## HEXA Beta-hexosaminidase subunit alpha in Homo sapiens (entries 1 to 270 of 1083)

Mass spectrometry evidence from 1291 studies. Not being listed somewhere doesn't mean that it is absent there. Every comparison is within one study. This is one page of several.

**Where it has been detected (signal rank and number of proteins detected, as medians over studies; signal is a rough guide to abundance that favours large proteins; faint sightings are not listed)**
iPSC-derived microglia: no. 140 of 4800 (4 studies, 82 to 370)
adipose tissue mast cells: no. 120 of 3000 (1 study)
skin mast cells: no. 130 of 2900 (1 study)
iPSC-derived macrophages: no. 180 of 4500 (4 studies, 120 to 280)
choroid plexus organoids: no. 260 of 6300 (1 study)
microglia: no. 280 of 7200 (1 study)
retinal pigment epithelium: no. 280 of 7100 (1 study)
K029A cells: no. 340 of 6600 (1 study)
pancreatic cancer cell lines: no. 250 of 3500 (1 study)
cultured adipocytes: no. 360 of 6000 (1 study)
iPSC-derived astrocytes: no. 390 of 6800 (4 studies, 130 to 730)
differentiated neurons: no. 270 of 3200 (1 study)
circulating osteoprogenitor cells: no. 270 of 2900 (1 study)
hepatocyte-like cells: no. 290 of 3300 (1 study)
semen: no. 140 of 720 (1 study)
cervical squamous cell carcinoma cells: no. 420 of 6300 (1 study)
skin tumor: no. 440 of 6500 (1 study)
iPSC-derived retinal pigment epithelium: no. 520 of 7600 (1 study)
induced hepatocytes: no. 470 of 5900 (1 study)
seminal plasma: no. 74 of 140 (1 study)
pancreatic duct-like organoids: no. 440 of 5200 (2 studies, 440 to 450)
iPSC-derived endothelial cells: no. 510 of 6700 (1 study)
blood outgrowth endothelial cells: no. 580 of 8300 (1 study)
TT cells: no. 580 of 8100 (1 study)
proximal tubular epithelial cells: no. 520 of 6400 (1 study)
endothelial colony forming cells: no. 590 of 8300 (1 study)
cardiac endothelial cells: no. 630 of 8400 (1 study)
macrophages: no. 420 of 3600 (2 studies, 300 to 530)
Mono-Mac-6 cells: no. 540 of 6000 (1 study)
articular chondrocytes: no. 620 of 7200 (1 study)
ML-2 cells: no. 570 of 5800 (1 study)
monocyte-derived macrophages: no. 470 of 3900 (10 studies, middle half 250 to 580)
medulla-derived Silk-Ovarioids: no. 180 of 580 (1 study)
valve interstitial cells: no. 680 of 7600 (1 study)
skin-derived mast cells: no. 500 of 4100 (1 study)
vertebra: no. 600 of 5700 (1 study)
placenta barrier model: no. 660 of 7000 (1 study)
feces: no. 200 of 610 (1 study)
neuroepithelial stem cells: no. 460 of 3200 (1 study)
sweat: no. 240 of 920 (2 studies, 240 to 250)
peripheral blood AML blasts: no. 600 of 5500 (1 study)
kidney endothelial cells: no. 750 of 8500 (1 study)
aortic endothelial cells: no. 640 of 6100 (2 studies, 420 to 860)
hESC-derived organoids: no. 690 of 7200 (1 study)
tumor-associated macrophages: no. 560 of 4700 (2 studies, 500 to 620)
liver endothelial cells: no. 760 of 8400 (1 study)
nasal epithelium ALI culture: no. 540 of 4300 (1 study)
HBLAK cells: no. 410 of 2400 (1 study)
podocytes: no. 410 of 2400 (1 study)
myospheres: no. 420 of 2500 (1 study)
cortex-derived Silk-Ovarioids: no. 200 of 580 (1 study)
AML blasts: no. 650 of 5800 (2 studies, 520 to 790)
HFFF2 cells: no. 710 of 6700 (1 study)
WM239A cells: no. 740 of 7200 (1 study)
lung endothelial cells: no. 810 of 8500 (1 study)
synovial fibroblasts: no. 680 of 6000 (1 study)
melanoma: no. 770 of 7300 (3 studies, 700 to 1100)
N/TERT-1 keratinocytes: no. 750 of 6900 (1 study)
skull: no. 600 of 4200 (2 studies, 570 to 620)
nasal epithelium ALI culture (Homo sapiens with Severe acute respiratory syndrome coronavirus 2): no. 610 of 4300 (1 study)
LS1034 cells: no. 830 of 7900 (1 study)
intestinal epithelial cell monolayers: no. 700 of 5500 (1 study)
brown adipocytes: no. 520 of 3100 (1 study)
OMM2.5 cells: no. 550 of 3400 (1 study)
jejunal enteroids: no. 780 of 6700 (1 study)
mammary epithelial and breast cancer cell lines: no. 630 of 4300 (1 study)
peripheral blood leukemia cells: no. 730 of 5600 (3 studies, 650 to 760)
pelvis: no. 720 of 5400 (1 study)
cartilage chondrocytes: no. 540 of 3100 (1 study)
SGBS preadipocytes: no. 500 of 2600 (1 study)
enteroids: no. 780 of 6300 (1 study)
bone marrow mesenchymal stromal cells: no. 690 of 4800 (2 studies, 420 to 960)
kidney tubular epithelial cells: no. 950 of 9200 (1 study)
astrocytes (Homo sapiens with Human immunodeficiency virus 1 with Severe acute respiratory syndrome coronavirus 2): no. 740 of 5600 (1 study)
intestine: no. 510 of 2600 (1 study)
astrocytes (Homo sapiens with Severe acute respiratory syndrome coronavirus 2): no. 760 of 5600 (1 study)
UPMM2 cells: no. 560 of 3000 (1 study)
Calu-3 cells: no. 890 of 7400 (2 studies, 550 to 1200)
MM6 cells: no. 800 of 5900 (1 study)
aqueous humor: no. 290 of 780 (5 studies, 200 to 350)
ARPE-19 cells: no. 850 of 6600 (2 studies, 710 to 990)
TEX cells: no. 860 of 6800 (1 study)
mammary xenograft tumor (Homo sapiens with Mus musculus): no. 940 of 8100 (1 study)
SK-MEL-239 cells: no. 720 of 4700 (1 study)
1411H cells: no. 480 of 2100 (1 study)
rectal cancer: no. 670 of 4000 (1 study)
vitreous humor: no. 260 of 600 (2 studies, 240 to 290)
cancer-associated fibroblasts: no. 880 of 6700 (2 studies, 730 to 1000)
differentiated neural progenitor cells: no. 830 of 5900 (1 study)
UPMM3 cells: no. 620 of 3200 (1 study)
neutrophils: no. 600 of 3100 (4 studies, 480 to 670)
ReN-derived astrocytes: no. 530 of 2300 (1 study)
pleura: no. 820 of 5500 (1 study)
urine: no. 350 of 990 (10 studies, middle half 270 to 430)
CD8+ T cell clones: no. 600 of 2800 (1 study)
T cells: no. 610 of 3000 (3 studies, 340 to 1800)
UPMD2 cells: no. 640 of 3200 (1 study)
cerebrospinal fluid: no. 360 of 1000 (17 studies, middle half 330 to 430)
CHLA-266 cells: no. 600 of 2700 (1 study)
KM12C cells: no. 940 of 6800 (1 study)
SK-MEL-28 cells: no. 960 of 7000 (2 studies, 920 to 1000)
pancreatic neuroendocrine neoplasm: no. 970 of 7000 (1 study)
brain endothelial cells: no. 1100 of 8500 (1 study)
dermal interstitial fluid: no. 420 of 1300 (1 study)
blood neutrophils: no. 730 of 3800 (9 studies, middle half 580 to 880)
Hs68 cells: no. 400 of 1200 (1 study)
leukemic stem/progenitor cells: no. 1100 of 7800 (1 study)
NCI-H660 cells: no. 1200 of 9500 (1 study)
adrenal gland: no. 950 of 6300 (3 studies, 640 to 1100)
hepatic progenitor cells: no. 700 of 3400 (1 study)
vertebra bone marrow: no. 890 of 5400 (1 study)
A549-ACE2 cells: no. 910 of 5700 (3 studies, 600 to 2400)
lung adenocarcinoma cells: no. 1000 of 7100 (2 studies, 860 to 1200)
WI-38 cells: no. 610 of 2500 (1 study)
AMO-1 cells: no. 880 of 5300 (1 study)
KM12SM cells: no. 1000 of 6700 (1 study)
colorectal adenoma: no. 890 of 5200 (2 studies, 480 to 1300)
BT-474 cells: no. 960 of 5800 (4 studies, 300 to 2100)
3D intestinal model: no. 420 of 1100 (1 study)
A549-ACE2 cells (Homo sapiens with Severe acute respiratory syndrome coronavirus 2): no. 960 of 5700 (3 studies, 840 to 2300)
thyroid gland: no. 820 of 4100 (2 studies, 680 to 960)
air-liquid interface bronchial epithelial cultures (Homo sapiens with Rhinovirus C): no. 560 of 1900 (1 study)
uterine fluid: no. 630 of 2400 (1 study)
hepatic stellate cells: no. 1000 of 6400 (1 study)
liver metastasis: no. 1100 of 7000 (1 study)
mobilized peripheral blood CD34+ cells: no. 1200 of 8300 (1 study)
MDA-MB-415 cells: no. 830 of 4000 (1 study)
NCH82 cells: no. 660 of 2600 (1 study)
CHP-212 cells: no. 570 of 1900 (1 study)
HFFF2 cells (Homo sapiens with Human betaherpesvirus 5): no. 1100 of 6800 (1 study)
A549-ACE2 cells (Homo sapiens with Severe acute respiratory syndrome-related coronavirus): no. 1000 of 5700 (1 study)
MCF7 and T47D cells: no. 1200 of 7400 (1 study)
PL-21 cells: no. 1000 of 5700 (1 study)
PANC-1 and stellate cell co-culture: no. 640 of 2200 (1 study)
fibroblasts (Homo sapiens with Human betaherpesvirus 5): no. 1100 of 6900 (1 study)
blood serum: no. 310 of 520 (1 study)
PLB-985 cells: no. 1000 of 5900 (1 study)
adrenal medulla: no. 680 of 2400 (1 study)
skeletal muscle myotubes: no. 800 of 3400 (2 studies, 540 to 1100)
acute myeloid leukemia cells: no. 900 of 4300 (1 study)
3D bone model: no. 800 of 3300 (1 study)
kidney tubules: no. 980 of 5000 (1 study)
iPSC-derived midbrain dopaminergic neurons: no. 1100 of 6800 (2 studies, 400 to 1900)
bone marrow stromal stem cells: no. 840 of 3700 (1 study)
pancreatic β-like cell spheroids: no. 680 of 2400 (1 study)
dermal fibroblasts: no. 1100 of 5700 (9 studies, middle half 930 to 1100)
Calu-3 cells (Homo sapiens with Severe acute respiratory syndrome coronavirus 2): no. 1200 of 7400 (4 studies, 770 to 1500)
bone marrow: no. 870 of 3800 (2 studies, 690 to 1100)
SET-2 cells: no. 1100 of 5900 (1 study)
NB4 cells: no. 990 of 4900 (2 studies, 690 to 1300)
liver spheroids: no. 1100 of 5900 (1 study)
carotid atherosclerotic plaque: no. 780 of 3000 (2 studies, 750 to 810)
iPSC-derived dopaminergic neurons: no. 1300 of 8800 (1 study)
intestinal organoid monolayers (Homo sapiens with microbial community): no. 1100 of 6300 (1 study)
tear fluid: no. 700 of 2400 (5 studies, 300 to 760)
VCaP cells: no. 1100 of 6300 (2 studies, 950 to 1300)
colon mucosa: no. 880 of 3700 (4 studies, 770 to 1100)
gingival epithelial cells: no. 490 of 1100 (1 study)
cultured cancer cells: no. 1300 of 8300 (1 study)
peripheral blood leukocytes: no. 920 of 4100 (1 study)
bronchoalveolar lavage fluid: no. 640 of 2000 (3 studies, 440 to 1400)
HL-60 cells: no. 980 of 4600 (6 studies, 800 to 1200)
SK-HEP-1 cells: no. 880 of 3600 (1 study)
OMM2.3 cells: no. 840 of 3300 (1 study)
BT-20 cells: no. 1100 of 6000 (2 studies, 1000 to 1200)
LGG275 astrocytoma cells: no. 1100 of 5300 (1 study)
HFF-1 cells (Homo sapiens with Human betaherpesvirus 5): no. 1000 of 5100 (1 study)
ME-1 cells: no. 1100 of 5800 (1 study)
cardiac fibroblasts: no. 840 of 3200 (2 studies, 820 to 860)
pancreatic tumor: no. 1100 of 5100 (4 studies, 770 to 1400)
temporal artery: no. 970 of 4200 (1 study)
giant cell tumor of bone cells: no. 1300 of 7000 (1 study)
LNCaP cells: no. 1200 of 6000 (7 studies, 620 to 1900)
U937 cells: no. 1100 of 5400 (6 studies, 670 to 2000)
iPSC-derived astrocytes (Homo sapiens with JC polyomavirus): no. 1300 of 7600 (1 study)
monocytes (Homo sapiens with Zika virus): no. 810 of 2800 (1 study)
NP/inner annulus fibrosus: no. 480 of 990 (1 study)
Flp-In T-REx 293 cells: no. 1400 of 8300 (1 study)
RPMI-8226 cells: no. 1100 of 4900 (3 studies, 800 to 1700)
LS180 cells: no. 1600 of 11000 (1 study)
sperm: no. 880 of 3300 (8 studies, middle half 760 to 1100)
patient-derived tumoroids: no. 1300 of 6600 (1 study)
THP-1 cells: no. 1000 of 4400 (19 studies, middle half 810 to 1400)
colon organoids: no. 900 of 3300 (3 studies, 620 to 3400)
DAOY cells: no. 1200 of 5900 (2 studies)
lentoid bodies: no. 1500 of 8700 (1 study)
pancreatic islets: no. 1100 of 4700 (3 studies, 960 to 1800)
OCI-AML5 cells: no. 1200 of 5900 (1 study)
LPS141 cells: no. 1300 of 6600 (1 study)
92-1 cells: no. 850 of 2900 (1 study)
EOL-1 cells: no. 1200 of 5900 (1 study)
SU.86.86 cells: no. 1400 of 7900 (1 study)
MCF7-TR cells: no. 880 of 3100 (1 study)
aortic smooth muscle cells: no. 1100 of 5300 (1 study)
skull bone marrow: no. 1000 of 4300 (1 study)
SeAx cells: no. 940 of 3500 (1 study)
pelvis bone marrow: no. 1200 of 5500 (1 study)
HFF-1 cells: no. 1100 of 4700 (4 studies, 1100 to 2100)
lymph node perfusate: no. 610 of 1500 (1 study)
HCCLM3 cells: no. 1200 of 5800 (1 study)
gastric cancer cell lines: no. 1400 of 7500 (1 study)
kidney: no. 890 of 3100 (8 studies, middle half 720 to 1000)
SK-MEL-2 cells: no. 1300 of 6600 (1 study)
MEL202 R625G-DEG cells: no. 1400 of 7900 (1 study)
limbal epithelial stem cells: no. 1000 of 4100 (1 study)
endometrial stromal cells: no. 570 of 1300 (1 study)
AGS cells: no. 1200 of 5300 (3 studies, 950 to 1300)
ovarian carcinoma: no. 1100 of 4400 (1 study)
fibroblasts: no. 1200 of 5700 (6 studies, 1100 to 1700)
HepaRG cells: no. 760 of 2200 (3 studies, 550 to 1000)
colorectal cancer organoids: no. 1300 of 6200 (3 studies, 870 to 1500)
colon: no. 1100 of 4400 (7 studies, 700 to 2600)
451Lu cells: no. 1000 of 4000 (1 study)
NIH:OVCAR-3 cells: no. 1200 of 4900 (1 study)
Panc-1 cells: no. 1300 of 5900 (7 studies, 510 to 2200)
HT-1080 cells: no. 1200 of 5000 (5 studies, 670 to 1800)
liver sinusoidal endothelial cells: no. 1400 of 6800 (1 study)
glioblastoma primary cells: no. 930 of 3200 (1 study)
H441 cells: no. 1400 of 7600 (3 studies, 890 to 1500)
tumor pericytes: no. 1200 of 5600 (1 study)
Tig120 fibroblasts: no. 980 of 3500 (1 study)
iPSC-derived myoblasts: no. 1300 of 5700 (1 study)
C3A cells: no. 980 of 3400 (1 study)
jejunal mucosa: no. 1300 of 6400 (1 study)
thyroid: no. 770 of 2100 (2 studies, 410 to 1100)
prostate: no. 850 of 2500 (3 studies, 520 to 1400)
blastocyst: no. 1300 of 5800 (1 study)
Ewing sarcoma cells: no. 1500 of 7300 (1 study)
LX-2 cells: no. 1500 of 7300 (2 studies, 760 to 2100)
iPSC-derived cardiomyocytes: no. 1300 of 6100 (6 studies, 860 to 2100)
astrocytes: no. 1200 of 4800 (2 studies, 700 to 1700)
internal thoracic artery endothelial cells: no. 940 of 3000 (1 study)
bone marrow stromal cells: no. 910 of 2800 (2 studies, 890 to 920)
midbrain organoids: no. 1100 of 4400 (2 studies, 1100 to 1200)
umbilical vein endothelial cells: no. 1300 of 5600 (4 studies, 1200 to 1500)
OPM-2 cells: no. 1500 of 8100 (1 study)
dermal microvascular endothelial cells: no. 1400 of 6700 (2 studies, 1300 to 1500)
cardiac organoids: no. 1200 of 5200 (2 studies, 1200 to 1300)
blood plasma: no. 460 of 710 (2 studies, 300 to 610)
IMR-90 cells: no. 1500 of 7500 (1 study)
PNT1A cells: no. 1300 of 5300 (1 study)
HepAD38 cells: no. 1100 of 4400 (1 study)
MKL-1 cells (Homo sapiens with Merkel cell polyomavirus): no. 1100 of 3900 (1 study)
dental pulp stem cells: no. 1100 of 4400 (1 study)
CD34+ bone marrow cells: no. 1100 of 4100 (1 study)
skin fibroblasts: no. 1100 of 4300 (8 studies, middle half 720 to 1300)
cholangiocytes: no. 1500 of 7500 (1 study)
lung tumor: no. 1300 of 5700 (4 studies, 950 to 1700)
osteoblasts: no. 1500 of 7100 (1 study)
3D intestinal model (Homo sapiens with Entamoeba histolytica): no. 620 of 1200 (1 study)
foreskin fibroblasts: no. 960 of 3000 (3 studies, 440 to 1100)
left ventricle myocardium: no. 920 of 2700 (2 studies, 220 to 1600)
KGN cells: no. 1100 of 4100 (3 studies, 1000 to 1800)
A549 cells: no. 1400 of 6300 (23 studies, middle half 1300 to 1900)
bone marrow leukemic blasts: no. 820 of 2200 (1 study)
HUVEC: no. 1400 of 6500 (5 studies, 840 to 2600)
nucleus pulposus: no. 510 of 830 (1 study)
EBC-1 cells: no. 1300 of 5000 (2 studies, 1000 to 1500)
coronary artery endothelial cells: no. 1100 of 3900 (4 studies, 820 to 1500)
SW480 cells: no. 1500 of 6900 (7 studies, 1400 to 2200)
LP-1 cells: no. 1600 of 8100 (1 study)
SW620 cells: no. 1500 of 6700 (4 studies, 880 to 1800)
Capan-2 cells: no. 880 of 2400 (3 studies, 770 to 1200)
UT-7 cells: no. 1400 of 5900 (1 study)
aortic valve: no. 1100 of 3800 (1 study)
SiHa cells (Homo sapiens with Human papillomavirus type 16): no. 1100 of 3900 (1 study)
occipital artery: no. 1200 of 4200 (1 study)
H1299 cells: no. 1500 of 7300 (3 studies, 1000 to 2200)
MNT-1 cells: no. 1400 of 5800 (2 studies, 1100 to 1700)
colon goblet cells: no. 1500 of 6800 (1 study)